**DMGDH – Dimethylglycine dehydrogenase in Sus scrofa**

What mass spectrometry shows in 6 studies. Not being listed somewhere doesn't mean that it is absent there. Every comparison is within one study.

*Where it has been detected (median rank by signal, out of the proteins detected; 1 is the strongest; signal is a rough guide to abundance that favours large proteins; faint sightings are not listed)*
- kidney — no. 140 of 3300 (1 study)
- liver — no. 550 of 3700 (2 studies, 86 to 1000)
- glomerulus — no. 560 of 1400 (1 study)

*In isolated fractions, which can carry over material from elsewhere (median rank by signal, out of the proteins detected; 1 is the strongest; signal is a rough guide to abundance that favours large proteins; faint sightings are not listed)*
- liver, cytosol — no. 280 of 1300 (1 study)
- kidney, cytosol — no. 420 of 1600 (1 study)
- liver, microsomes — no. 450 of 1600 (1 study)